Protein abundance in imatinib-resistant human K562 cells carrying a control shRNA (1 to 358 of 5728)

Imatinib-resistant K562 chronic myeloid leukemia cells, selected over months of rising imatinib doses, were transduced with a lentiviral scrambled shRNA and selected with puromycin. These cells are the control for a LIN28A knockdown and were grown without imatinib before the whole-cell proteome was measured.

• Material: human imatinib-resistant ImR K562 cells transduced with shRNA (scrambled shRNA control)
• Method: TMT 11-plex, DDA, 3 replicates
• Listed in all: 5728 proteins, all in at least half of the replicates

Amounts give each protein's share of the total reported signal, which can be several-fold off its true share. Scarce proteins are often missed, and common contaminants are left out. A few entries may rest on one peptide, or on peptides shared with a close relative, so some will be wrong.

Rank	Gene name	Protein name	Share (%)
1	EEF1A1	Elongation factor 1-alpha 1	2
2	HSP90AB1	Heat shock protein HSP 90-beta	1.6
3	NPM1	Nucleophosmin	1.5
4	ACTB	Actin, cytoplasmic 1	1.5
5	H2AC18	Histone H2A type 2-A	1.4
6	H1-2	Histone H1.2	1.2
7	H4C1	Histone H4	1.2
8	HSPA8	Heat shock cognate 71 kDa protein	1.1
9	ENO1	Alpha-enolase	1.1
10	TUBA4A	Tubulin alpha-4A chain	1
11	GAPDH	Glyceraldehyde-3-phosphate dehydrogenase	1
12	H2BC26	Histone H2B type 3-B	0.93
13	YWHAE	14-3-3 protein epsilon	0.87
14	H3-7	Histone H3-7	0.86
15	UBA52	Ubiquitin-ribosomal protein eL40 fusion protein	0.74
16	PPIA	Peptidyl-prolyl cis-trans isomerase A	0.72
17	HSP90AA1	Heat shock protein HSP 90-alpha	0.72
18	TUBA1C	Tubulin alpha-1C chain	0.64
19	NME2	Nucleoside diphosphate kinase B	0.53
20	PRDX6	Peroxiredoxin-6	0.53
21	PFN1	Profilin-1	0.52
22	HNRNPA2B1	Heterogeneous nuclear ribonucleoproteins A2/B1	0.48
23	ANXA1	Annexin A1	0.47
24	CLIC1	Chloride intracellular channel protein 1	0.47
25	LDHA	L-lactate dehydrogenase A chain	0.47
26	ALDOA	Fructose-bisphosphate aldolase A	0.47
27	RPS11	Small ribosomal subunit protein uS17	0.46
28	MDH2	Malate dehydrogenase, mitochondrial	0.46
29	HSPD1	60 kDa heat shock protein, mitochondrial	0.44
30	TUBB	Tubulin beta chain	0.39
31	RPS3	Small ribosomal subunit protein uS3	0.39
32	EEF2	Elongation factor 2	0.38
33	SLC25A5	ADP/ATP translocase 2	0.37
34	RANBP1	Ran-specific GTPase-activating protein	0.37
35	RPS9	Small ribosomal subunit protein uS4	0.37
36	HNRNPU	Heterogeneous nuclear ribonucleoprotein U	0.35
37	RPS2	Small ribosomal subunit protein uS5	0.35
38	H2BC20P	Putative histone H2B type 2-C	0.34
39	NCL	Nucleolin	0.32
40	KRT8	Keratin, type II cytoskeletal 8	0.32
41	PRDX1	Peroxiredoxin-1	0.32
42	RPS4X	Small ribosomal subunit protein eS4, X isoform	0.32
43	RPL7A	Large ribosomal subunit protein eL8	0.32
44	RPL6	Large ribosomal subunit protein eL6	0.31
45	HNRNPK	Heterogeneous nuclear ribonucleoprotein K	0.3
46	HNRNPA1	Heterogeneous nuclear ribonucleoprotein A1	0.29
47	RPL4	Large ribosomal subunit protein uL4	0.29
48	LDHB	L-lactate dehydrogenase B chain	0.28
49	CALR	Calreticulin	0.27
50	HSPA1A	Heat shock 70 kDa protein 1A	0.27
51	EIF4A1	Eukaryotic initiation factor 4A-I	0.27
52	GSTP1	Glutathione S-transferase P	0.27
53	RPL3	Large ribosomal subunit protein uL3	0.26
54	VIM	Vimentin	0.26
55	RPS7	Small ribosomal subunit protein eS7	0.26
56	RPL8	Large ribosomal subunit protein uL2	0.26
57	RPS25	Small ribosomal subunit protein eS25	0.26
58	RPS3A	Small ribosomal subunit protein eS1	0.25
59	CCT6A	T-complex protein 1 subunit zeta	0.25
60	PGK1	Phosphoglycerate kinase 1	0.25
61	RPS13	Small ribosomal subunit protein uS15	0.25
62	RPSA	Small ribosomal subunit protein uS2	0.25
63	RPS18	Small ribosomal subunit protein uS13	0.25
64	H2BC12	Histone H2B type 1-K	0.25
65	RPL35A	Large ribosomal subunit protein eL33	0.24
66	ATP5F1A	ATP synthase F(1) complex subunit alpha, mitochondrial	0.24
67	RPL7	Large ribosomal subunit protein uL30	0.24
68	RPL12	Large ribosomal subunit protein uL11	0.23
69	HSP90B1	Endoplasmin	0.23
70	RPLP2	Large ribosomal subunit protein P2	0.23
71	RAN	GTP-binding nuclear protein Ran	0.23
72	SOD1	Superoxide dismutase [Cu-Zn]	0.23
73	DPYSL5	Dihydropyrimidinase-related protein 5	0.23
74	HSPE1	10 kDa heat shock protein, mitochondrial	0.23
75	PARK7	Parkinson disease protein 7	0.22
76	HMGN2	Non-histone chromosomal protein HMG-17	0.22
77	EEF1B2	Elongation factor 1-beta	0.22
78	ATP5F1B	ATP synthase F(1) complex subunit beta, mitochondrial	0.22
79	EEF1G	Elongation factor 1-gamma	0.22
80	UBE2L3	Ubiquitin-conjugating enzyme E2 L3	0.22
81	H1-4	Histone H1.4	0.22
82	RPS19	Small ribosomal subunit protein eS19	0.21
83	HSPA9	Stress-70 protein, mitochondrial	0.21
84	NASP	Nuclear autoantigenic sperm protein	0.21
85	RACK1	Small ribosomal subunit protein RACK1	0.21
86	CCT8	T-complex protein 1 subunit theta	0.21
87	PCBP2	Poly(rC)-binding protein 2	0.2
88	RPL23	Large ribosomal subunit protein uL14	0.2
89	CCT2	T-complex protein 1 subunit beta	0.2
90	ANP32B	Acidic leucine-rich nuclear phosphoprotein 32 family member B	0.2
91	PRDX2	Peroxiredoxin-2	0.2
92	HNRNPC	Heterogeneous nuclear ribonucleoproteins C1/C2	0.2
93	TMOD2	Tropomodulin-2	0.19
94	TPI1	Triosephosphate isomerase	0.19
95	TXN	Thioredoxin	0.19
96	P4HB	Protein disulfide-isomerase	0.19
97	RPL32	Large ribosomal subunit protein eL32	0.19
98	RPS16	Small ribosomal subunit protein uS9	0.19
99	RPL18	Large ribosomal subunit protein eL18	0.19
100	GPI	Glucose-6-phosphate isomerase	0.18
101	PA2G4	Proliferation-associated protein 2G4	0.18
102	TALDO1	Transaldolase	0.17
103	RPL27	Large ribosomal subunit protein eL27	0.17
104	NME1	Nucleoside diphosphate kinase A	0.17
105	VDAC2	Non-selective voltage-gated ion channel VDAC2	0.17
106	HNRNPD	Heterogeneous nuclear ribonucleoprotein D0	0.17
107	CCT3	T-complex protein 1 subunit gamma	0.17
108	PTBP1	Polypyrimidine tract-binding protein 1	0.17
109	CCT4	T-complex protein 1 subunit delta	0.17
110	PGD	6-phosphogluconate dehydrogenase, decarboxylating	0.16
111	VDAC1	Non-selective voltage-gated ion channel VDAC1	0.16
112	RPL23A	Large ribosomal subunit protein uL23	0.16
113	YWHAZ	14-3-3 protein zeta/delta	0.16
114	GART	Trifunctional purine biosynthetic protein adenosine-3	0.16
115	H2BC1	Histone H2B type 1-A	0.16
116	VCP	Transitional endoplasmic reticulum ATPase	0.16
117	RPL19	Large ribosomal subunit protein eL19	0.16
118	RPL28	Large ribosomal subunit protein eL28	0.16
119	RBMX	RNA-binding motif protein, X chromosome	0.16
120	SSB	Lupus La protein	0.16
121	RPLP0	Large ribosomal subunit protein uL10	0.16
122	HMGA1	High mobility group protein HMG-I/HMG-Y	0.15
123	MSN	Moesin	0.15
124	DIAPH1	Protein diaphanous homolog 1	0.15
125	RPL9	Large ribosomal subunit protein uL6	0.15
126	RPL27A	Large ribosomal subunit protein uL15	0.15
127	ETFA	Electron transfer flavoprotein subunit alpha, mitochondrial	0.15
128	TCP1	T-complex protein 1 subunit alpha	0.15
129	TPM4	Tropomyosin alpha-4 chain	0.15
130	FUS	RNA-binding protein FUS	0.14
131	RPL13	Large ribosomal subunit protein eL13	0.14
132	CKB	Creatine kinase B-type	0.14
133	RPS15A	Small ribosomal subunit protein uS8	0.14
134	CS	Citrate synthase, mitochondrial	0.14
135	DDX5	Probable ATP-dependent RNA helicase DDX5	0.14
136	CACYBP	Calcyclin-binding protein	0.14
137	ACTA1	Actin, alpha skeletal muscle	0.14
138	RPL11	Large ribosomal subunit protein uL5	0.14
139	GLO1	Lactoylglutathione lyase	0.14
140	STMN1	Stathmin	0.13
141	RPS8	Small ribosomal subunit protein eS8	0.13
142	ARF1	ADP-ribosylation factor 1	0.13
143	DHX9	ATP-dependent RNA helicase A	0.13
144	RPL26	Large ribosomal subunit protein uL24	0.13
145	EIF5A	Eukaryotic translation initiation factor 5A-1	0.13
146	CCT7	T-complex protein 1 subunit eta	0.13
147	RPL14	Large ribosomal subunit protein eL14	0.13
148	ACTN4	Alpha-actinin-4	0.13
149	KRT18	Keratin, type I cytoskeletal 18	0.13
150	DDX39B	Spliceosome RNA helicase DDX39B	0.13
151	PAICS	Bifunctional phosphoribosylaminoimidazole carboxylase/phosphoribosylaminoimidazole succinocarboxamide synthetase	0.13
152	SRSF3	Serine/arginine-rich splicing factor 3	0.13
153	TRIM28	Transcription intermediary factor 1-beta	0.12
154	CANX	Calnexin	0.12
155	RPL15	Large ribosomal subunit protein eL15	0.12
156	BLVRB	Flavin reductase (NADPH)	0.12
157	SFPQ	Splicing factor, proline- and glutamine-rich	0.12
158	HNRNPM	Heterogeneous nuclear ribonucleoprotein M	0.12
159	PKM	Pyruvate kinase PKM	0.12
160	TARS1	Threonine--tRNA ligase 1, cytoplasmic	0.12
161	YWHAB	14-3-3 protein beta/alpha	0.12
162	RPL31	Large ribosomal subunit protein eL31	0.12
163	AHCY	Adenosylhomocysteinase	0.12
164	UAP1	UDP-N-acetylhexosamine pyrophosphorylase	0.12
165	RPL13A	Large ribosomal subunit protein uL13	0.12
166	PPA1	Inorganic pyrophosphatase	0.12
167	RPS23	Small ribosomal subunit protein uS12	0.11
168	PABPC1	Polyadenylate-binding protein 1	0.11
169	CCT5	T-complex protein 1 subunit epsilon	0.11
170	STIP1	Stress-induced-phosphoprotein 1	0.11
171	ASNS	Asparagine synthetase [glutamine-hydrolyzing]	0.11
172	NONO	Non-POU domain-containing octamer-binding protein	0.11
173	VCL	Vinculin	0.11
174	ILF3	Interleukin enhancer-binding factor 3	0.11
175	HMGN1	Non-histone chromosomal protein HMG-14	0.11
176	H3-3A	Histone H3.3	0.11
177	SLC25A3	Solute carrier family 25 member 3	0.11
178	LCP1	Plastin-2	0.11
179	RPL21	Large ribosomal subunit protein eL21	0.11
180	FASN	Fatty acid synthase	0.11
181	PCNA	Proliferating cell nuclear antigen	0.1
182	RPL36A	Large ribosomal subunit protein eL42	0.1
183	SYNCRIP	Heterogeneous nuclear ribonucleoprotein Q	0.1
184	XRCC5	X-ray repair cross-complementing protein 5	0.1
185	DDX21	Nucleolar RNA helicase 2	0.1
186	ARID2	AT-rich interactive domain-containing protein 2	0.1
187	SNX2	Sorting nexin-2	0.1
188	PDIA3	Protein disulfide-isomerase A3	0.1
189	HSPA5	Endoplasmic reticulum chaperone BiP	0.1
190	DLAT	Dihydrolipoyllysine-residue acetyltransferase component of pyruvate dehydrogenase complex, mitochondrial	0.1
191	TKT	Transketolase	0.099
192	RPL34	Large ribosomal subunit protein eL34	0.098
193	SNRPD2	Small nuclear ribonucleoprotein Sm D2	0.097
194	ILF2	Interleukin enhancer-binding factor 2	0.097
195	HSPA4	Heat shock 70 kDa protein 4	0.095
196	LMNA	Prelamin-A/C	0.095
197	PEBP1	Phosphatidylethanolamine-binding protein 1	0.094
198	PARP1	Poly [ADP-ribose] polymerase 1	0.094
199	KPNB1	Importin subunit beta-1	0.094
200	RBBP4	Histone-binding protein RBBP4	0.093
201	PGAM1	Phosphoglycerate mutase 1	0.091
202	ATP5F1C	ATP synthase F(1) complex subunit gamma, mitochondrial	0.09
203	CFL1	Cofilin-1	0.09
204	PCMT1	Protein-L-isoaspartate(D-aspartate) O-methyltransferase	0.09
205	FSCN1	Fascin	0.089
206	RPL17	Large ribosomal subunit protein uL22	0.089
207	PHB2	Prohibitin-2	0.089
208	MAPRE1	Microtubule-associated protein RP/EB family member 1	0.088
209	HMGB1	High mobility group protein B1	0.087
210	HSPB1	Heat shock protein beta-1	0.087
211	CLTC	Clathrin heavy chain 1	0.086
212	RPL37	Large ribosomal subunit protein eL37	0.086
213	ANXA2	Annexin A2	0.086
214	CALM1	Calmodulin-1	0.086
215	KBTBD3	Kelch repeat and BTB domain-containing protein 3	0.086
216	KRT19	Keratin, type I cytoskeletal 19	0.086
217	GDI2	Rab GDP dissociation inhibitor beta	0.085
218	RPL10A	Large ribosomal subunit protein uL1	0.085
219	CYCS	Cytochrome c	0.084
220	HNRNPH1	Heterogeneous nuclear ribonucleoprotein H	0.084
221	EEF1D	Elongation factor 1-delta	0.083
222	PTGES3	Prostaglandin E synthase 3	0.083
223	IGF2BP1	Insulin-like growth factor 2 mRNA-binding protein 1	0.081
224	PHB1	Prohibitin 1	0.081
225	RPS24	Small ribosomal subunit protein eS24	0.08
226	EIF2S1	Eukaryotic translation initiation factor 2 subunit 1	0.08
227	UBA1	Ubiquitin-like modifier-activating enzyme 1	0.079
228	EZR	Ezrin	0.079
229	RPL22	Large ribosomal subunit protein eL22	0.079
230	OXSR1	Serine/threonine-protein kinase OSR1	0.079
231	SHMT2	Serine hydroxymethyltransferase, mitochondrial	0.078
232	RPS14	Small ribosomal subunit protein uS11	0.078
233	FH	Fumarate hydratase, mitochondrial	0.076
234	TFRC	Transferrin receptor protein 1	0.076
235	PPIB	Peptidyl-prolyl cis-trans isomerase B	0.076
236	TUFM	Elongation factor Tu, mitochondrial	0.075
237	PRPF19	Pre-mRNA-processing factor 19	0.075
238	TBC1D23	TBC1 domain family member 23	0.075
239	EIF2S3	Eukaryotic translation initiation factor 2 subunit 3	0.075
240	MCM3	DNA replication licensing factor MCM3	0.075
241	RPS17	Small ribosomal subunit protein eS17	0.075
242	GSTO1	Glutathione S-transferase omega-1	0.075
243	CAP1	Adenylyl cyclase-associated protein 1	0.074
244	AARS1	Alanine--tRNA ligase, cytoplasmic	0.074
245	XRCC6	X-ray repair cross-complementing protein 6	0.073
246	NUTF2	Nuclear transport factor 2	0.072
247	LRPPRC	Leucine-rich PPR motif-containing protein, mitochondrial	0.071
248	H1-5	Histone H1.5	0.071
249	FEN1	Flap endonuclease 1	0.071
250	CAPZB	F-actin-capping protein subunit beta	0.071
251	GOT2	Aspartate aminotransferase, mitochondrial	0.07
252	ATIC	Bifunctional purine biosynthesis protein ATIC	0.07
253	RPS12	Small ribosomal subunit protein eS12	0.07
254	SND1	Staphylococcal nuclease domain-containing protein 1	0.07
255	CORO1C	Coronin-1C	0.07
256	TLN1	Talin-1	0.069
257	SERBP1	SERPINE1 mRNA-binding protein 1	0.069
258	NUDC	Nuclear migration protein nudC	0.069
259	PSMA2	Proteasome subunit alpha type-2	0.068
260	RAB1A	Ras-related protein Rab-1A	0.068
261	U2AF2	Splicing factor U2AF 65 kDa subunit	0.067
262	GANAB	Neutral alpha-glucosidase AB	0.067
263	EPRS1	Bifunctional glutamate/proline--tRNA ligase	0.067
264	PRKDC	DNA-dependent protein kinase catalytic subunit	0.066
265	RPL35	Large ribosomal subunit protein uL29	0.066
266	GMPS	GMP synthase [glutamine-hydrolyzing]	0.066
267	KARS1	Lysine--tRNA ligase	0.066
268	RPS10	Small ribosomal subunit protein eS10	0.066
269	LRRC59	Leucine-rich repeat-containing protein 59	0.065
270	PHGDH	D-3-phosphoglycerate dehydrogenase	0.065
271	FTH1	Ferritin heavy chain	0.065
272	IMPDH2	Inosine-5'-monophosphate dehydrogenase 2	0.065
273	NACA	Nascent polypeptide-associated complex subunit alpha, muscle-specific form	0.065
274	CAPRIN1	Caprin-1	0.064
275	KPNA2	Importin subunit alpha-1	0.064
276	FKBP4	Peptidyl-prolyl cis-trans isomerase FKBP4	0.064
277	PDCD6IP	Programmed cell death 6-interacting protein	0.064
278	TFAM	Transcription factor A, mitochondrial	0.063
279	GARS1	Glycine--tRNA ligase	0.063
280	RSL1D1	Ribosomal L1 domain-containing protein 1	0.063
281	LMNB1	Lamin-B1	0.063
282	CSE1L	Exportin-2	0.063
283	PSMD13	26S proteasome non-ATPase regulatory subunit 13	0.062
284	DDB1	DNA damage-binding protein 1	0.062
285	KHSRP	Far upstream element-binding protein 2	0.062
286	TRA2B	Transformer-2 protein homolog beta	0.062
287	GCN1	Stalled ribosome sensor GCN1	0.061
288	CAPZA1	F-actin-capping protein subunit alpha-1	0.061
289	PRPS1	Ribose-phosphate pyrophosphokinase 1	0.061
290	EIF4B	Eukaryotic translation initiation factor 4B	0.061
291	VARS1	Valine--tRNA ligase	0.061
292	ISYNA1	Inositol-3-phosphate synthase 1	0.061
293	YARS1	Tyrosine--tRNA ligase, cytoplasmic	0.06
294	HNRNPDL	Heterogeneous nuclear ribonucleoprotein D-like	0.06
295	MAPK1	Mitogen-activated protein kinase 1	0.06
296	IMMT	MICOS complex subunit MIC60	0.06
297	PSMA4	Proteasome subunit alpha type-4	0.059
298	SLC25A1	Tricarboxylate transport protein, mitochondrial	0.059
299	ETF1	Eukaryotic peptide chain release factor subunit 1	0.059
300	HNRNPH3	Heterogeneous nuclear ribonucleoprotein H3	0.059
301	G3BP1	Ras GTPase-activating protein-binding protein 1	0.059
302	PRDX5	Peroxiredoxin-5, mitochondrial	0.059
303	VDAC3	Non-selective voltage-gated ion channel VDAC3	0.059
304	TPMT	Thiopurine S-methyltransferase	0.058
305	RPL10	Large ribosomal subunit protein uL16	0.058
306	CDK1	Cyclin-dependent kinase 1	0.058
307	RAP1B	Ras-related protein Rap-1b	0.058
308	CMBL	Carboxymethylenebutenolidase homolog	0.058
309	TBCA	Tubulin-specific chaperone A	0.057
310	DLD	Dihydrolipoyl dehydrogenase, mitochondrial	0.057
311	RPS5	Small ribosomal subunit protein uS7	0.057
312	MDH1	Malate dehydrogenase, cytoplasmic	0.057
313	WDR11	WD repeat-containing protein 11	0.057
314	DDX3X	ATP-dependent RNA helicase DDX3X	0.057
315	TAGLN2	Transgelin-2	0.056
316	PDIA6	Protein disulfide-isomerase A6	0.056
317	RAD23B	UV excision repair protein RAD23 homolog B	0.056
318	PSMA6	Proteasome subunit alpha type-6	0.056
319	HNRNPL	Heterogeneous nuclear ribonucleoprotein L	0.055
320	BSG	Basigin	0.055
321	EIF4G1	Eukaryotic translation initiation factor 4 gamma 1	0.055
322	MKI67	Proliferation marker protein Ki-67	0.055
323	TOP1	DNA topoisomerase 1	0.055
324	PRKCSH	Glucosidase 2 subunit beta	0.055
325	FERMT3	Fermitin family homolog 3	0.055
326	PSMD2	26S proteasome non-ATPase regulatory subunit 2	0.055
327	ADH5	Alcohol dehydrogenase class-3	0.055
328	SET	Protein SET	0.054
329	RARS1	Arginine--tRNA ligase, cytoplasmic	0.054
330	PPID	Peptidyl-prolyl cis-trans isomerase D	0.054
331	MACROH2A1	Core histone macro-H2A.1	0.054
332	EIF4A3	Eukaryotic initiation factor 4A-III	0.054
333	ACAT2	Acetyl-CoA acetyltransferase, cytosolic	0.054
334	PSMA1	Proteasome subunit alpha type-1	0.054
335	OAT	Ornithine aminotransferase, mitochondrial	0.054
336	MIF	Macrophage migration inhibitory factor	0.053
337	AKR1C2	Aldo-keto reductase family 1 member C2	0.053
338	ESD	S-formylglutathione hydrolase	0.053
339	ATP1A1	Sodium/potassium-transporting ATPase subunit alpha-1	0.053
340	RPS6	Small ribosomal subunit protein eS6	0.052
341	ATP5PD	ATP synthase peripheral stalk subunit d, mitochondrial	0.052
342	GSN	Gelsolin	0.052
343	PSMD7	26S proteasome non-ATPase regulatory subunit 7	0.052
344	SARS1	Serine--tRNA ligase, cytoplasmic	0.051
345	SSBP1	Single-stranded DNA-binding protein, mitochondrial	0.051
346	NOLC1	Nucleolar and coiled-body phosphoprotein 1	0.051
347	PPIF	Peptidyl-prolyl cis-trans isomerase F, mitochondrial	0.051
348	ECH1	Delta(3,5)-Delta(2,4)-dienoyl-CoA isomerase, mitochondrial	0.05
349	HADHB	Trifunctional enzyme subunit beta, mitochondrial	0.05
350	SF3B3	Splicing factor 3B subunit 3	0.05
351	FUBP1	Far upstream element-binding protein 1	0.05
352	DDOST	Dolichyl-diphosphooligosaccharide--protein glycosyltransferase 48 kDa subunit	0.05
353	SRP14	Signal recognition particle 14 kDa protein	0.05
354	RAB10	Ras-related protein Rab-10	0.05
355	GAR1	H/ACA ribonucleoprotein complex subunit 1	0.05
356	MARS1	Methionine--tRNA ligase, cytoplasmic	0.049
357	C1QBP	Complement component 1 Q subcomponent-binding protein, mitochondrial	0.049
358	RUVBL1	RuvB-like 1	0.049

Translation elongation factor 1-alpha, HSP90, nucleophosmin, actin and histones dominate, followed by glycolytic enzymes and ribosomal proteins, a typical profile for a proliferating leukemia line.